C06A6.4, N-acyl-aliphatic-L-amino acid amidohydrolase in Caenorhabditis elegans

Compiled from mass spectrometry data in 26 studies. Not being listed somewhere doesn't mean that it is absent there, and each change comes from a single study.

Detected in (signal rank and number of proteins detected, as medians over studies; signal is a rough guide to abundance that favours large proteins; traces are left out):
- whole animal  rank 520 of 3600 (4 studies, 360 to 720)
- whole body  rank 670 of 4900 (6 studies, 350 to 1000)
- young adult  rank 630 of 3000 (4 studies, 510 to 1900)
- embryo  rank 510 of 1900 (1 study)
- whole organism  rank 790 of 3800 (5 studies, 560 to 1400)
- dauer larva  rank 740 of 3100 (1 study)
- whole worm  rank 510 of 1400 (1 study)
- adult worm  rank 710 of 2100 (1 study)
- gonad  rank 800 of 2500 (1 study)
- intestine  rank 860 of 2100 (1 study)
- larva  rank 1200 of 3300 (1 study)

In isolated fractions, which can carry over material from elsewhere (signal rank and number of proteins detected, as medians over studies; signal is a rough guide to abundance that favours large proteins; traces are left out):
- whole-animal lysate, soluble fraction  rank 450 of 4000 (1 study)
- whole animal, insoluble fraction  rank 540 of 3900 (1 study)

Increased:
- added Sip1 vs no added chaperone [insoluble fraction of lysate from non-synchronized hsp-17 deletion Caenorhabditis elegans heated at 37 °C]: 3-fold (n=4)

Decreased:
- adult day 10 vs adult day 1 [single whole adult Caenorhabditis elegans worms]: 1.6-fold (n=10)
- adult day 10 vs adult day 5 [single whole adult Caenorhabditis elegans worms]: 1.6-fold (n=10)
- L3 larvae (exiting dauer) vs dauer larvae [whole daf-2(e1370) mutant Caenorhabditis elegans larvae]: 3-fold (n=3)
- day 6 vs day 0, wild type [insoluble protein aggregates from Caenorhabditis elegans]: 1.8-fold (n=3)
- adult day 12 vs adult day 2, both control RNAi [whole adult Caenorhabditis elegans worms fed E. coli HT115]: 1.6-fold (n=5)